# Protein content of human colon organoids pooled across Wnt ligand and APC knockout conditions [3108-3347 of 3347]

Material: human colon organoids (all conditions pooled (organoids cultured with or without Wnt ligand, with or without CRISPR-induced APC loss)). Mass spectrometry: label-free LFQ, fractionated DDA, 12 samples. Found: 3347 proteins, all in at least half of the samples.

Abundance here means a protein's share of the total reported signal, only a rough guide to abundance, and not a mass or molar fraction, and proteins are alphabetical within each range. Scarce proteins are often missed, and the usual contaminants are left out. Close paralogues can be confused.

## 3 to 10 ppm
Gene	Description
AARSD1	Alanyl-tRNA editing protein Aarsd1
ACSF3	Malonate--CoA ligase ACSF3, mitochondrial
ANO6	Anoctamin-6
APOOL	MICOS complex subunit MIC27
ARG1	Arginase-1
ARHGAP27	Rho GTPase-activating protein 27
ARIH1	E3 ubiquitin-protein ligase ARIH1
ARMCX3	Armadillo repeat-containing X-linked protein 3
ARVCF	Splicing regulator ARVCF
ASPSCR1	Tether containing UBX domain for GLUT4
ATP2B4	Plasma membrane calcium-transporting ATPase 4
ATP7A	Copper-transporting ATPase 1
ATR	Serine/threonine-protein kinase ATR
B3GALT5	Beta-1,3-galactosyltransferase 5
B4GALT1	Beta-1,4-galactosyltransferase 1
BAG5	BAG family molecular chaperone regulator 5
BAIAP2	BAR/IMD domain-containing adapter protein 2
BPHL	Serine hydrolase BPHL
BRIX1	Ribosome biogenesis protein BRX1 homolog
CBFB	Core-binding factor subunit beta
CC2D1B	Coiled-coil and C2 domain-containing protein 1B
CCDC186	Coiled-coil domain-containing protein 186
CD74	HLA class II histocompatibility antigen gamma chain
CES3	Carboxylesterase 3
CHM	Rab proteins geranylgeranyltransferase component A 1
CHMP7	Charged multivesicular body protein 7
CHTF18	Chromosome transmission fidelity protein 18 homolog
CIB1	Calcium and integrin-binding protein 1
CNOT11	CCR4-NOT transcription complex subunit 11
CNOT7	CCR4-NOT transcription complex subunit 7
CYP20A1	Cytochrome P450 20A1
CYP2J2	Cytochrome P450 2J2
DDX47	Probable ATP-dependent RNA helicase DDX47
DDX55	ATP-dependent RNA helicase DDX55
DENND10/DENND10P1	DENN domain-containing protein 10
DOLPP1	Dolichyldiphosphatase 1
DTX3L	E3 ubiquitin-protein ligase DTX3L
DYNC2H1	Cytoplasmic dynein 2 heavy chain 1
EHBP1	EH domain-binding protein 1
ELMO2	Engulfment and cell motility protein 2
EPHB4	Ephrin type-B receptor 4
FARP2	FERM, ARHGEF and pleckstrin domain-containing protein 2
FCHO2	F-BAR domain only protein 2
FHIP1A	FHF complex subunit HOOK-interacting protein 1A
FHIP1B	FHF complex subunit HOOK-interacting protein 1B
FHIP2A	FHF complex subunit HOOK interacting protein 2A
GALT	Galactose-1-phosphate uridylyltransferase
GDF15	Growth/differentiation factor 15
GET4	Golgi to ER traffic protein 4 homolog
GGACT	Gamma-glutamylaminecyclotransferase
GNA13	Guanine nucleotide-binding protein subunit alpha-13
GNAI1	Guanine nucleotide-binding protein G(i) subunit alpha-1
GPATCH8	G patch domain-containing protein 8
GPR89B/GPR89A	Golgi pH regulator B
GSKIP	GSK3B-interacting protein
GTF2B	Transcription initiation factor IIB
HAUS5	HAUS augmin-like complex subunit 5
HELZ	Probable helicase with zinc finger domain
HSD17B2	17-beta-hydroxysteroid dehydrogenase type 2
HSD17B7	3-keto-steroid reductase/17-beta-hydroxysteroid dehydrogenase 7
HSDL1	Inactive hydroxysteroid dehydrogenase-like protein 1
IFT140	Intraflagellar transport protein 140 homolog
IRAK1	Interleukin-1 receptor-associated kinase 1
ITFG1	T-cell immunomodulatory protein
ITSN2	Intersectin-2
KIF13A	Kinesin-like protein KIF13A
KIF15	Kinesin-like protein KIF15
LDAH	Lipid droplet-associated hydrolase
LMF2	Lipase maturation factor 2
LPCAT4	Lysophospholipid acyltransferase LPCAT4
LPGAT1	Acyl-CoA:lysophosphatidylglycerol acyltransferase 1
LRCH1	Leucine-rich repeat and calponin homology domain-containing protein 1
LSG1	Large subunit GTPase 1 homolog
LZIC	Protein LZIC
MADD	MAP kinase-activating death domain protein
MAPK13	Mitogen-activated protein kinase 13
MAPK8	Mitogen-activated protein kinase 8
MCM3AP	Germinal-center associated nuclear protein
ME3	NADP-dependent malic enzyme, mitochondrial
MED17	Mediator of RNA polymerase II transcription subunit 17
MED24	Mediator of RNA polymerase II transcription subunit 24
METTL1	tRNA (guanine-N(7)-)-methyltransferase
MFN1	Mitofusin-1
MICAL3	[F-actin]-monooxygenase MICAL3
MICALL1	MICAL-like protein 1
MMAA	Methylmalonic aciduria type A protein, mitochondrial
MORC3	MORC family CW-type zinc finger protein 3
MTMR14	Phosphatidylinositol-3,5-bisphosphate 3-phosphatase MTMR14
MTUS1	Microtubule-associated tumor suppressor 1
MVB12A	Multivesicular body subunit 12A
NCDN	Neurochondrin
NDUFAF2	NADH dehydrogenase [ubiquinone] 1 alpha subcomplex assembly factor 2
NFKB2	Nuclear factor NF-kappa-B p100 subunit
NMNAT1	Nicotinamide/nicotinic acid mononucleotide adenylyltransferase 1
NUDCD2	NudC domain-containing protein 2
NUDT12	NAD-capped RNA hydrolase NUDT12
OPTN	Optineurin
OTUD4	OTU domain-containing protein 4
P4HA2	Prolyl 4-hydroxylase subunit alpha-2
PAF1	RNA polymerase II-associated factor 1 homolog
PAFAH2	Platelet-activating factor acetylhydrolase 2, cytoplasmic
PALS1	Protein PALS1
PAM	Peptidyl-glycine alpha-amidating monooxygenase
PARG	Poly(ADP-ribose) glycohydrolase
PARP10	Protein mono-ADP-ribosyltransferase PARP10
PAXBP1	PAX3- and PAX7-binding protein 1
PDP1	[Pyruvate dehydrogenase [acetyl-transferring]]-phosphatase 1, mitochondrial
PDXP	Chronophin
PEX14	Peroxisomal membrane protein PEX14
PEX5	Peroxisomal targeting signal 1 receptor
PEX6	Peroxisomal ATPase PEX6
PIGG	GPI ethanolamine phosphate transferase 2, catalytic subunit
PIGU	GPI-anchor transamidase component PIGU
PLEKHA7	Pleckstrin homology domain-containing family A member 7
PLEKHG3	Pleckstrin homology domain-containing family G member 3
PLOD2	Procollagen-lysine,2-oxoglutarate 5-dioxygenase 2
PLPP1	Phospholipid phosphatase 1
POLR2H	DNA-directed RNA polymerases I, II, and III subunit RPABC3
POMP	Proteasome maturation protein
POU2F1	POU domain, class 2, transcription factor 1
PPOX	Protoporphyrinogen oxidase
PRIM2	DNA primase large subunit
PTGR3	Prostaglandin reductase 3
PTPMT1	Phosphatidylglycerophosphatase and protein-tyrosine phosphatase 1
PTRHD1	Putative peptidyl-tRNA hydrolase PTRHD1
PXDN	Peroxidasin homolog
QTRT2	Queuine tRNA-ribosyltransferase accessory subunit 2
RAB20	Ras-related protein Rab-20
RABEP2	Rab GTPase-binding effector protein 2
RALGAPA1	Ral GTPase-activating protein subunit alpha-1
RBBP5	Retinoblastoma-binding protein 5
REPIN1	DNA-binding protein REPIN1
REPS2	RalBP1-associated Eps domain-containing protein 2
RFC3	Replication factor C subunit 3
RFX1	MHC class II regulatory factor RFX1
RIF1	Telomere-associated protein RIF1
RIN1	Ras and Rab interactor 1
RNF31	E3 ubiquitin-protein ligase RNF31
RRAGA	Ras-related GTP-binding protein A
SBF2	Myotubularin-related protein 13
SEC62	Translocation protein SEC62
SEPHS2	Selenide, water dikinase 2
SFSWAP	Splicing factor, suppressor of white-apricot homolog
SH3YL1	SH3 domain-containing YSC84-like protein 1
SIL1	Nucleotide exchange factor SIL1
SLC35A4	SLC35A4 upstream open reading frame protein
SMARCAD1	SWI/SNF-related matrix-associated actin-dependent regulator of chromatin subfamily A containing DEAD/H box 1
SMYD3	Histone-lysine N-methyltransferase SMYD3
SPAG1	Sperm-associated antigen 1
SPG11	Spatacsin
SPG21	Maspardin
STK3	Serine/threonine-protein kinase 3
SURF1	Surfeit locus protein 1
SVIL	Supervillin
TAF4	Transcription initiation factor TFIID subunit 4
TFCP2	Alpha-globin transcription factor CP2
THOC1	THO complex subunit 1
THOC6	THO complex subunit 6
TIA1	Cytotoxic granule associated RNA binding protein TIA1
TM7SF3	Transmembrane 7 superfamily member 3
TMEM30B	Cell cycle control protein 50B
TMTC3	Protein O-mannosyl-transferase TMTC3
TRABD	TraB domain-containing protein
TRIM47	E3 ubiquitin-protein ligase TRIM47
TRIR	Telomerase RNA component interacting RNase
TTC27	Tetratricopeptide repeat protein 27
UBXN6	UBX domain-containing protein 6
UFSP2	Ufm1-specific protease 2
UNG	Uracil-DNA glycosylase
URB1	Nucleolar pre-ribosomal-associated protein 1
VAMP7	Vesicle-associated membrane protein 7
VAV2	Guanine nucleotide exchange factor VAV2
VPS39	Vam6/Vps39-like protein
WBP2	WW domain-binding protein 2
WDR81	WD repeat-containing protein 81
XPO6	Exportin-6
ZFYVE26	Zinc finger FYVE domain-containing protein 26
ZNFX1	NFX1-type zinc finger-containing protein 1

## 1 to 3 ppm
Gene name	Name
ACP6	Lysophosphatidic acid phosphatase type 6
AP5B1	AP-5 complex subunit beta-1
AUP1	Lipid droplet-regulating VLDL assembly factor AUP1
BLOC1S6	Biogenesis of lysosome-related organelles complex 1 subunit 6
C2CD5	C2 domain-containing protein 5
CDC27	Cell division cycle protein 27 homolog
CLDN1	Claudin-1
COPS7B	COP9 signalosome complex subunit 7b
COQ8B	Atypical kinase COQ8B, mitochondrial
DDX52	Probable ATP-dependent RNA helicase DDX52
DNMBP	Dynamin-binding protein
DPH5	Diphthine methyl ester synthase
ECT2	Protein ECT2
ERLEC1	Endoplasmic reticulum lectin 1
FBXO21	F-box only protein 21
FHIP2B	FHF complex subunit HOOK-interacting protein 2B
GTF3C2	General transcription factor 3C polypeptide 2
IQSEC2	IQ motif and SEC7 domain-containing protein 2
JMJD7	Bifunctional peptidase and (3S)-lysyl hydroxylase JMJD7
KDSR	3-ketodihydrosphingosine reductase
KIFAP3	Kinesin-associated protein 3
KIFC1	Kinesin-like protein KIFC1
LRRC41	Leucine-rich repeat-containing protein 41
LSM14A	Protein LSM14 homolog A
LUC7L	Putative RNA-binding protein Luc7-like 1
LYAR	Cell growth-regulating nucleolar protein
MALT1	Mucosa-associated lymphoid tissue lymphoma translocation protein 1
MANSC1	MANSC domain-containing protein 1
MED15	Mediator of RNA polymerase II transcription subunit 15
MTO1	5-taurinomethyluridine-[tRNA] synthase subunit MTO1, mitochondrial
NEDD1	Protein NEDD1
NSUN5	28S rRNA (cytosine-C(5))-methyltransferase
NT5DC2	5'-nucleotidase domain-containing protein 2
ORC5	Origin recognition complex subunit 5
OSBPL1A	Oxysterol-binding protein-related protein 1
PEA15	Astrocytic phosphoprotein PEA-15
PLXNA2	Plexin-A2
PPP1R14D	Protein phosphatase 1 regulatory subunit 14D
PPP4R3B	Serine/threonine-protein phosphatase 4 regulatory subunit 3B
PXK	PX domain-containing protein kinase-like protein
RDH13	Retinol dehydrogenase 13
RNGTT	mRNA-capping enzyme
SAMD4B	Protein Smaug homolog 2
SLC29A1	Equilibrative nucleoside transporter 1
SMC6	Structural maintenance of chromosomes protein 6
SPHK2	Sphingosine kinase 2
ST6GALNAC1	Alpha-N-acetylgalactosaminide alpha-2,6-sialyltransferase 1
STAT2	Signal transducer and activator of transcription
TBC1D2	TBC1 domain family member 2A
TGFBRAP1	Transforming growth factor-beta receptor-associated protein 1
TLCD1	TLC domain-containing protein 1
TXNIP	Thioredoxin-interacting protein
TYK2	Non-receptor tyrosine-protein kinase TYK2
UTP25	U3 small nucleolar RNA-associated protein 25 homolog
VPS13B	Intermembrane lipid transfer protein VPS13B
WARS2	Tryptophan--tRNA ligase, mitochondrial
WDR3	WD repeat-containing protein 3
WWP2	NEDD4-like E3 ubiquitin-protein ligase WWP2
ZWILCH	Protein zwilch homolog
ZYG11B	Protein zyg-11 homolog B

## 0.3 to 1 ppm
Gene	Description
NAA30	N-alpha-acetyltransferase 30
TBCC	Tubulin-specific chaperone C